**rbp4 Plasma retinol-binding protein II, Danio rerio**

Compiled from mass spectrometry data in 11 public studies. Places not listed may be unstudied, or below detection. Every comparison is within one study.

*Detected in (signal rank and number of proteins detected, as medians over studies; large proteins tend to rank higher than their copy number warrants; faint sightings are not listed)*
- gastrointestinal tract; no. 190 of 1700 (1 study)
- atrium; no. 970 of 5300 (1 study)
- larval trunk; no. 1100 of 5700 (1 study)
- heart; no. 520 of 1200 (1 study)
- sperm; no. 1100 of 4700 (1 study)
- embryo; no. 790 of 2700 (2 studies, 690 to 890)
- eye; no. 900 of 2700 (1 study)
- ventricle; no. 1300 of 5000 (1 study)
- larva; no. 730 of 1300 (1 study)
- liver; no. 2000 of 5200 (1 study)

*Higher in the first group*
- zebrafish PAC2 embryonic cell line cultured cells | day 14 (stationary phase) vs day 8 (exponential phase) | 38× (n=4)
- zebrafish PAC2 embryonic cell line cultured cells | day 18 (early stationary phase) vs day 7 (mid-exponential phase) | 7.7× (n=3)